Title: Adk2 – Adenylate kinase, Anopheles gambiae

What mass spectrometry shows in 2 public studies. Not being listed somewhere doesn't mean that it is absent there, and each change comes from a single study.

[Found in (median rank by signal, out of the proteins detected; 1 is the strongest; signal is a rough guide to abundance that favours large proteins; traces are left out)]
* salivary gland (Anopheles gambiae with Plasmodium berghei)  no. 450 of 3000 (1 study)
* Ag55 cells (Anopheles gambiae with Autographa californica multiple nucleopolyhedrovirus)  no. 340 of 1300 (1 study)
* salivary gland  no. 490 of 2600 (1 study)